Title: Lipoamide acyltransferase component of branched-chain alpha-keto acid dehydrogenase complex, mitochondrial (BCE2) in Arabidopsis thaliana [Q9M7Z1]

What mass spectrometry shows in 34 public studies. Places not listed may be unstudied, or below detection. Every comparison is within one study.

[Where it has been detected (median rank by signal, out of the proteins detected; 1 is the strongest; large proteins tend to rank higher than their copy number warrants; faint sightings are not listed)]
- seed [#1100 of 4400 (2 studies, 680 to 1400)]
- dry seed [#990 of 2800 (1 study)]
- seedling [#1800 of 5000 (12 studies, middle half 1600 to 2400)]
- root [#2300 of 7600 (3 studies, 1900 to 3200)]
- leaf epidermis [#1600 of 3700 (1 study)]
- leaf epidermis (Arabidopsis thaliana with Fusarium graminearum) [#1600 of 3600 (1 study)]
- cell suspension culture [#1900 of 4800 (1 study)]
- whole plant [#2000 of 4600 (5 studies, 780 to 2700)]
- cultured cells [#2400 of 5100 (2 studies, 2200 to 2600)]
- leaf [#2300 of 4300 (1 study)]
- shoot [#2700 of 5200 (2 studies, 2300 to 3100)]

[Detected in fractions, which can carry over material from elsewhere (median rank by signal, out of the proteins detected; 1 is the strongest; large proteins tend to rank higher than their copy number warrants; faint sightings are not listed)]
- seed, polysomes [#1800 of 6400 (1 study)]
- seed, monosomes [#1800 of 6300 (1 study)]

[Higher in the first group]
- seeds of Arabidopsis thaliana accession Cvi-0 vs seeds of Arabidopsis thaliana accession Col-0 | Cvi-0 vs Col-0, imbibed seeds, monosomal fraction | 2.3x (n=3)
- seeds of Arabidopsis thaliana accession Cvi-0 vs seeds of Arabidopsis thaliana accession Col-0 | Cvi-0 vs Col-0, imbibed seeds, polysomal fraction | 3.1x (n=3)
- Arabidopsis thaliana Col-0 plants | carbon starvation vs control with carbon | 11x (n=4)
- Arabidopsis thaliana plants | carbon starvation vs control with carbon, in atg5 knockout | 9.1x (n=4)
- Arabidopsis thaliana plants | carbon starvation vs control with carbon, in atg7 knockout | 9x (n=4)
- Arabidopsis thaliana plants | carbon starvation vs control with carbon, in atg8 nine-gene mutant | 7.9x (n=4)

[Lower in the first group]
- seeds of Arabidopsis thaliana accession Col-0 | imbibed (48 h) vs after-ripened seeds, monosomal fraction | 3.3x (n=3)
- seeds of Arabidopsis thaliana accession Col-0 | imbibed (48 h) vs freshly harvested seeds, polysomal fraction | 4x (n=3)
- seeds of Arabidopsis thaliana accession Cvi-0 | imbibed (48 h) vs after-ripened seeds, monosomal fraction | 2.9x (n=3)
- whole seedlings of Arabidopsis thaliana Col-0 grown 3 days in the dark | 72 h white light vs 0 h (etiolated) | 1.6x (n=3)
- whole seedlings of Arabidopsis thaliana Col-0 grown 3 days in the dark | 96 h white light vs 0 h (etiolated) | 1.6x (n=3)
- Arabidopsis thaliana Col-0 plants | nitrogen starvation vs control with nitrogen | 1.6x (n=4)
- Arabidopsis thaliana plants | nitrogen starvation vs control with nitrogen, in atg5 knockout | 1.7x (n=4)
- Arabidopsis thaliana plants | nitrogen starvation vs control with nitrogen, in atg7 knockout | 1.7x (n=4)

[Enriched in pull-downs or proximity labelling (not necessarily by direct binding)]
- anti-GFP pull-downs from nuclei-enriched leaf fractions of Arabidopsis thaliana plants infiltrated with Pseudomonas syringae pv. tomato DC3000 avrRps4 | EDS1-YFP pull-down vs TRB1-GFP pull-down | quantified only in EDS1-YFP bait (n=4)
- anti-HA pull-downs from mitochondria purified from Arabidopsis thaliana | mtIF3-HA pull-down vs wild-type control pull-down | 7.1x (n=2)
- streptavidin pull-downs of mitochondria from Arabidopsis thaliana root cell cultures | MTF BirA mitochondrial pull-down vs wild-type control pull-down | 2.4x (n=3)
- mRACE affinity purifications from Arabidopsis thaliana root cultures | mRACE pull-down of MTF-labelled mitochondria vs wild-type negative control, root cultures | 2.2x (n=3)
- anti-GFP pull-downs from Arabidopsis thaliana seedlings | GFP-FREE1 pull-down vs GFP alone | quantified only in GFP-FREE1 (n=3)
- streptavidin pull-downs from Arabidopsis thaliana seedlings expressing RGA-TurboID vs streptavidin pull-downs from Arabidopsis thaliana seedlings expressing GFP-TurboID | RGA-TurboID pull-down vs GFP-TurboID control | 2x (n=3)